Title: Rattus norvegicus Sart3 (Spliceosome associated factor 3, U4/U6 recycling protein)

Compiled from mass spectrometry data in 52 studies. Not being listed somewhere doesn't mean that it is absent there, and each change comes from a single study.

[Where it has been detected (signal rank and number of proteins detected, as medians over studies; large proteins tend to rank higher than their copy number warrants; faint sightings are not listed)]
- INS-1 cells: #780 of 5000 (1 study)
- INS-1E cells: #960 of 6300 (2 studies, 410 to 1500)
- cardiomyocytes: #960 of 5500 (1 study)
- heart primordium: #1100 of 7200 (1 study)
- primitive heart tube: #1200 of 7100 (1 study)
- cultured neuronal cells: #1100 of 6300 (1 study)
- thymus: #1100 of 3800 (1 study)
- neurointermediate lobe of pituitary: #1500 of 7400 (2 studies, 1000 to 1900)
- spermatocytes: #1200 of 4300 (1 study)
- Sertoli cells: #1300 of 4400 (1 study)
- spermatids: #1300 of 4200 (1 study)
- astrocytes: #1200 of 3700 (1 study)
- oligodendrocyte precursor cells: #1200 of 3400 (1 study)
- nucleus accumbens: #1700 of 5900 (2 studies, 1500 to 1800)
- prostate: #1400 of 3900 (1 study)
- cortical neurons: #1600 of 4700 (1 study)
- PC12 cells: #1400 of 3700 (2 studies, 1200 to 1700)
- right atrium: #1900 of 5700 (1 study)
- spinal cord: #2200 of 7100 (1 study)
- cerebellum molecular layer: #1900 of 5100 (1 study)
- left atrium: #2000 of 5600 (1 study)
- hippocampus: #2000 of 5600 (5 studies, 1400 to 3600)
- testis: #1900 of 4400 (2 studies)
- RCS cells: #1700 of 3400 (1 study)
- NR8383 cells: #2300 of 6000 (1 study)
- lung: #2600 of 7600 (2 studies, 2400 to 2800)
- frontal cortex: #2300 of 5800 (2 studies, 2100 to 2500)
- R28 cells: #2000 of 4200 (1 study)
- bone marrow mesenchymal stromal cells: #2600 of 7300 (1 study)
- medial prefrontal cortex: #2100 of 4500 (1 study)
- right ventricle: #2300 of 5300 (1 study)
- cerebellar white matter: #2200 of 4900 (1 study)
- cardiomyocyte-neuron co-culture: #1600 of 2500 (1 study)
- left ventricle: #2400 of 5400 (1 study)
- kidney: #2800 of 7300 (3 studies, 2400 to 3800)
- atrial cardiomyocytes: #2300 of 4400 (1 study)
- glomerulus: #2800 of 6200 (1 study)
- medial amygdala: #2400 of 4500 (1 study)
- heart: #2800 of 5500 (4 studies, 1700 to 3000)
- liver: #2600 of 4600 (3 studies, 1600 to 2700)
- brain: #3000 of 6100 (2 studies, 2700 to 3200)
- heart left ventricle: #2300 of 3400 (1 study)
- submandibular gland: #2700 of 4700 (1 study)
- kidney tubules: #4000 of 5900 (1 study)

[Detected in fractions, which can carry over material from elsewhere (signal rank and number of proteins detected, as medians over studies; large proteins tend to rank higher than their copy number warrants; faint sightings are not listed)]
- liver, microsomes: #1100 of 5400 (1 study)
- INS-1E cells, membranes: #1400 of 9300 (1 study)
- L6 myoblasts, membranes: #1200 of 6200 (1 study)
- INS-1E cells, nucleus: #1800 of 9300 (1 study)
- INS-1E cells, cytoplasm: #1600 of 6800 (1 study)

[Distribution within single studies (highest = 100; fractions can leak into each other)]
- testis 100, lung 61, kidney 50, skeletal muscle 35
- microvascular fragment spheroids 100, angiotumoroids 67, tumor cell spheroids 37

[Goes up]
- angiotumoroids of primary rat breast tumor cells co-cultured with adipose-derived microvascular fragments in low-attachment culture vs spheroids of primary rat breast tumor cells grown in low-attachment culture; angiotumoroid (tumor cells plus microvascular fragments) vs tumor cell spheroid: 1.8x (n=4)
- membrane-enriched fraction of rat L6 myoblast cell line differentiated into myotubes; 7-day myotubes vs undifferentiated myoblasts: 1.3x (n=3)

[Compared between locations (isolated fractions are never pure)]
- femoral bone tissue of rats; defect callus with scaffold vs contralateral bone, diabetic rats, 21 days: 1.4x lower (n=4)
- Rattus norvegicus; tubules vs glomeruli, after ex vivo perifusion: 3.3x lower (n=3)
- Rattus norvegicus; testis vs kidney: 2x higher (n=4)